LPGAT1 – Lysophosphatidylglycerol acyltransferase 1, Sus scrofa

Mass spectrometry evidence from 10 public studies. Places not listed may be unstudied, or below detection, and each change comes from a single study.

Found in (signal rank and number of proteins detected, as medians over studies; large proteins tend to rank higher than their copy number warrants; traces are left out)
- liver [#1300 of 3700 (2 studies, 780 to 1800)]
- anterior pituitary cells [#2300 of 6400 (1 study)]
- duodenum [#1700 of 3500 (1 study)]
- pancreatic ductal organoids [#3200 of 8300 (1 study)]
- left atrium [#2600 of 5200 (1 study)]
- right ventricle [#2700 of 5000 (1 study)]
- cecum [#2300 of 3500 (1 study)]
- left ventricle [#2900 of 5000 (1 study)]
- cerebral cortex [#2800 of 4600 (1 study)]
- caudate nucleus [#3200 of 5100 (1 study)]
- lung [#3600 of 6100 (1 study)]
- pituitary gland [#3900 of 6400 (1 study)]

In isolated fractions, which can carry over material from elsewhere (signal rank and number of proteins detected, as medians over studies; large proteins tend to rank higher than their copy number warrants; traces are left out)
- liver, microsomes [#440 of 1800 (1 study)]

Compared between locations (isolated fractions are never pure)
- right atrium vs right ventricle [heart tissue biopsies of pigs]: 2.6× lower (n=3)